# CSLC6 – Probable xyloglucan glycosyltransferase 6, Arabidopsis thaliana

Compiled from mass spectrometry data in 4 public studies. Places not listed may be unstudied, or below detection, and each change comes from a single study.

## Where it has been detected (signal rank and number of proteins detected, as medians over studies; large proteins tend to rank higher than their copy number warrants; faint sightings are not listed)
• root [#2100 of 7100 (2 studies, 1800 to 2300)]
• shoot [#3100 of 6100 (2 studies, 2400 to 3800)]

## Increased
• shoots of Arabidopsis thaliana seedlings; 48 h phosphate resupply vs continued phosphate starvation: 1.7× (n=4)

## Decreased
• Arabidopsis thaliana plants; nitrogen starvation vs control with nitrogen, in atg5 knockout: 1.8× (n=4)